tRNA (32-2'-O)-methyltransferase regulator THADA (THADA), Homo sapiens (entries 1 to 162 of 324)

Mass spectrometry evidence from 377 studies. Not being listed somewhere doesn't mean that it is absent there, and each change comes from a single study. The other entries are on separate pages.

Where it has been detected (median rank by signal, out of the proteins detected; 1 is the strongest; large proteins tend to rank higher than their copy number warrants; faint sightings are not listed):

colon goblet cells; no. 350 of 6800 (1 study)
OV81.2 cells; no. 410 of 7200 (1 study)
OV231 cells; no. 1000 of 7200 (1 study)
urothelial cells; no. 1200 of 7500 (1 study)
A549 cells (Homo sapiens with Simian adenovirus Y25 with Severe acute respiratory syndrome coronavirus 2); no. 1100 of 6400 (1 study)
urothelial cells (Homo sapiens with BK polyomavirus); no. 1300 of 7500 (1 study)
MDA-MB-231-LM2 cells; no. 1100 of 5600 (1 study)
D283 Med cells; no. 1500 of 9600 (1 study)
renal proximal tubular epithelial cells; no. 1400 of 7500 (1 study)
renal proximal tubular epithelial cells (Homo sapiens with BK polyomavirus); no. 1400 of 7500 (1 study)
transplanted colon organoids; no. 1100 of 4700 (1 study)
low-grade serous ovarian cancer cells; no. 1000 of 3400 (1 study)
colon organoids; no. 1300 of 5400 (2 studies, 790 to 1800)
mesangial cells; no. 1500 of 6800 (1 study)
OCI-Ly1 cells; no. 1600 of 7900 (1 study)
HCCLM3 cells; no. 1500 of 5800 (1 study)
143B cells; no. 1300 of 4500 (1 study)
PANC-1 cells; no. 1700 of 7800 (3 studies, 810 to 4500)
giant cell tumor of bone cells; no. 1700 of 7000 (1 study)
A549-hACE2 cells (Homo sapiens with Severe acute respiratory syndrome coronavirus 2); no. 1700 of 6700 (1 study)
A549 cells (Homo sapiens with Influenza B virus); no. 1500 of 5300 (1 study)
A549-hACE2 cells; no. 1700 of 6700 (1 study)
PEO1 cells; no. 1700 of 6300 (1 study)
cultured breast cell line; no. 1800 of 6900 (1 study)
OVCAR-8 cells; no. 1700 of 6000 (1 study)
JJN-3 cells; no. 2100 of 8400 (1 study)
SK-BR-3 cells; no. 1700 of 5600 (1 study)
1321N1 cells; no. 2400 of 11000 (1 study)
SUM159PT cells; no. 1800 of 6000 (4 studies, 1200 to 3500)
LM2 cells; no. 2000 of 7400 (1 study)
THP-1 macrophages (Homo sapiens with Vaccinia virus); no. 2000 of 7200 (1 study)
kidney tubular epithelial cells; no. 2300 of 9200 (1 study)
NALM-6 cells; no. 2300 of 8100 (1 study)
KBM-7 cells; no. 2200 of 7500 (1 study)
OVCAR-3 cells; no. 2500 of 8700 (2 studies, 1000 to 3900)
osteosarcoma cells; no. 2300 of 7100 (1 study)
NCI-H929 cells; no. 2500 of 8500 (1 study)
organotypic epidermis; no. 2200 of 6700 (1 study)
PSN1 cells; no. 2600 of 8900 (1 study)
bone marrow mesenchymal stem cells; no. 2100 of 5500 (2 studies, 1900 to 2300)
K029A cells; no. 2300 of 6600 (1 study)
SCaBER cells; no. 2100 of 5400 (1 study)
A-498 cells; no. 2500 of 7400 (1 study)
MO3.13 cells; no. 1600 of 3200 (1 study)
LS180 cells; no. 3100 of 11000 (1 study)
osteoblasts; no. 2500 of 7100 (1 study)
A375 cells; no. 2400 of 6100 (9 studies, middle half 2300 to 3200)
A549 cells (Homo sapiens with Human adenovirus C serotype 5); no. 2300 of 5600 (1 study)
TEX cells; no. 2600 of 6800 (1 study)
BJ-5ta cells; no. 2500 of 6400 (1 study)
BJ fibroblasts; no. 1600 of 2500 (1 study)
U2OS cells; no. 2600 of 6700 (11 studies, middle half 2100 to 3200)
MM.1S cells; no. 2800 of 7600 (2 studies, 1700 to 4000)
HaCaT cells; no. 3000 of 8400 (3 studies, 3000 to 4200)
HT-1080 cells; no. 3000 of 8500 (2 studies, 2900 to 3200)
cancer cell lines; no. 2700 of 6600 (1 study)
HFFF-TERT fibroblasts (Homo sapiens with human cytomegalovirus); no. 2800 of 7300 (1 study)
glioblastoma cells; no. 3100 of 8700 (2 studies, 2600 to 3600)
HBEC3-KT cells; no. 2300 of 4600 (1 study)
K562 cells; no. 2800 of 6600 (16 studies, middle half 2500 to 3300)
Panc 10.05 cells; no. 2500 of 5500 (1 study)
MEL202 R625G-DEG cells; no. 3100 of 7900 (1 study)
SW1990 cells; no. 2900 of 7000 (1 study)
MOLM-13 cells; no. 2700 of 5800 (2 studies, 1600 to 3800)
HL-60 cells; no. 2700 of 5800 (2 studies, 1900 to 3500)
HFFF-TERT fibroblasts (Homo sapiens with Human betaherpesvirus 5); no. 3100 of 7800 (1 study)
MCF7 and T47D cells; no. 3000 of 7400 (1 study)
T-REx-293 cells; no. 3400 of 8900 (1 study)
A1847 cells; no. 2400 of 4400 (1 study)
HaCaT cells (Homo sapiens with Human alphaherpesvirus 1); no. 2900 of 6600 (1 study)
A673 cells; no. 2900 of 6300 (1 study)
TIG-3 cells; no. 2900 of 6700 (1 study)
hESC-derived organoids; no. 3100 of 7200 (1 study)
HPAC cells; no. 2800 of 6100 (1 study)
NT2-D1 cells; no. 2500 of 4800 (1 study)
melanoma cells; no. 3100 of 7400 (1 study)
OECM-1 cells; no. 3000 of 6700 (1 study)
BT-474 cells; no. 3200 of 7700 (2 studies, 1800 to 4600)
THP-1 cells; no. 2600 of 5100 (4 studies, 2200 to 4600)
mesenchymal stem cells; no. 3000 of 6900 (2 studies, 2500 to 3500)
A549 cells; no. 3100 of 7100 (20 studies, middle half 2200 to 4200)
HCT116 cells; no. 3000 of 6700 (14 studies, middle half 2500 to 3600)
AML cells; no. 2800 of 5700 (3 studies, 1400 to 3800)
pancreatic cancer cells; no. 3100 of 7000 (2 studies, 2100 to 4200)
foreskin fibroblasts; no. 3200 of 7200 (1 study)
1BR3-hTERT cells; no. 3200 of 7400 (1 study)
iPSC-derived cardiac cells; no. 3100 of 6800 (1 study)
MDA-MB-231 cells; no. 3100 of 6600 (9 studies, middle half 2800 to 3800)
SaOS-2 cells; no. 3200 of 7000 (1 study)
ovarian clear cell carcinoma cells; no. 3000 of 6100 (1 study)
dermal fibroblasts; no. 3000 of 5900 (2 studies, 1600 to 4300)
A549 cells (Homo sapiens with Influenza A virus); no. 3600 of 8600 (3 studies, 1900 to 3600)
COR-L24 cells; no. 3600 of 8500 (1 study)
dermal microvascular endothelial cells; no. 3200 of 6700 (2 studies, 2500 to 3900)
lymphoma cell lines; no. 3700 of 9100 (1 study)
MRC-5 cells; no. 3000 of 5900 (1 study)
HMy2.C1R cells; no. 3400 of 7700 (1 study)
DLD-1 cells; no. 3700 of 8900 (3 studies, 3200 to 5300)
MRC-5 cells (Homo sapiens with Simian adenovirus Y25 with Severe acute respiratory syndrome coronavirus 2); no. 3000 of 5900 (1 study)
colorectal cancer organoids; no. 3100 of 6300 (2 studies, 2500 to 3800)
A375R cells; no. 3000 of 5600 (1 study)
induced pluripotent stem cells; no. 3500 of 7800 (11 studies, middle half 2600 to 4200)
keratinocytes; no. 2500 of 4100 (2 studies, 2200 to 2900)
embryonic stem cells; no. 3800 of 9000 (3 studies, 2200 to 4900)
MIA PaCa-2 cells; no. 3200 of 6500 (6 studies, 1600 to 3600)
SW1463 cells; no. 3700 of 8600 (1 study)
NCI-H660 cells; no. 3900 of 9500 (1 study)
LS1034 cells; no. 3600 of 7900 (1 study)
ChiPS4 cells; no. 2500 of 3900 (1 study)
MCF-7 cells; no. 3500 of 7300 (14 studies, middle half 2300 to 4500)
embryoid bodies; no. 3400 of 7200 (1 study)
HUVEC-CS cells; no. 3100 of 5900 (1 study)
OE33 cells; no. 2400 of 3700 (1 study)
cholangiocytes; no. 3500 of 7500 (1 study)
Ewing sarcoma xenograft tumors (Homo sapiens with Mus musculus); no. 3000 of 5600 (1 study)
HEK293 cells; no. 3500 of 7300 (19 studies, middle half 3000 to 4400)
BE(2)-C cells; no. 3000 of 5400 (2 studies, 2400 to 3600)
DU145 cells; no. 3200 of 6000 (1 study)
pancreatic duct-like organoids; no. 2500 of 3900 (1 study)
HEK293T cells; no. 3500 of 7200 (18 studies, middle half 2800 to 4200)
HEK293T cells (Homo sapiens with Severe acute respiratory syndrome coronavirus 2); no. 3000 of 5200 (1 study)
SH-SY5Y cells; no. 3700 of 8000 (10 studies, middle half 2900 to 4400)
BT-549 cells; no. 3600 of 7500 (1 study)
EGI-1 cells; no. 3200 of 5800 (1 study)
NCI-H1568 cells; no. 3500 of 7200 (1 study)
SK-MEL-28 cells; no. 4400 of 11000 (1 study)
sperm; no. 3500 of 6800 (2 studies, 2000 to 4900)
hTERT RPE-1 cells; no. 3700 of 7800 (2 studies, 2300 to 5200)
lentoid bodies; no. 4000 of 8700 (1 study)
patient-derived tumoroids; no. 3500 of 6600 (1 study)
PC-3 cells; no. 3700 of 7500 (3 studies, 1600 to 4200)
KCNR cells; no. 4000 of 8700 (1 study)
Caco-2 cells; no. 3700 of 7100 (2 studies, 2400 to 5000)
bone marrow mesenchymal stromal cells; no. 3400 of 5800 (1 study)
U-937 cells; no. 3500 of 6400 (3 studies, 2500 to 3800)
U1 cells (Homo sapiens with Human immunodeficiency virus 1); no. 3500 of 6400 (1 study)
NB1 cells; no. 4000 of 8300 (2 studies, 4000 to 4100)
ARPE-19 cells; no. 4000 of 8300 (1 study)
HAP1 cells; no. 3700 of 7100 (9 studies, middle half 3000 to 4100)
MDA-MB-468 cells; no. 3600 of 6700 (3 studies, 1300 to 4100)
Jurkat cells; no. 3800 of 7300 (4 studies, 2000 to 4300)
WM239A cells; no. 3800 of 7200 (1 study)
N/TERT keratinocytes; no. 3100 of 4700 (1 study)
induced neurons; no. 4100 of 8100 (2 studies, 3100 to 5100)
tumor pericytes; no. 3400 of 5600 (1 study)
LNCaP cells; no. 3900 of 7400 (2 studies, 3700 to 4200)
iPSC-derived astrocytes (Homo sapiens with JC polyomavirus); no. 4000 of 7600 (1 study)
synovial membrane; no. 3800 of 7000 (1 study)
placenta barrier model; no. 3800 of 7000 (1 study)
HT-29 cells; no. 4200 of 8300 (4 studies, 3600 to 4500)
SK-N-BE(2) cells; no. 3800 of 6800 (2 studies, 3500 to 4100)
RKO cells; no. 3900 of 7200 (2 studies, 3800 to 4000)
GAMG cells; no. 3800 of 7000 (2 studies, 3500 to 4200)
fibroblasts (Homo sapiens with human cytomegalovirus); no. 3800 of 6600 (1 study)
umbilical vein endothelial cells; no. 3700 of 6500 (1 study)
SNU-423 cells; no. 3800 of 6600 (1 study)
MFM223 and MDA-MB-231 cells; no. 3900 of 6900 (1 study)
liver sinusoidal endothelial cells; no. 3800 of 6800 (1 study)
trophectoderm-like cells; no. 4300 of 8600 (1 study)
Huh7 cells; no. 4400 of 8700 (4 studies, 3900 to 4900)
bladder cancer cell lines; no. 3300 of 4900 (1 study)
HMC3 cells; no. 4200 of 8200 (1 study)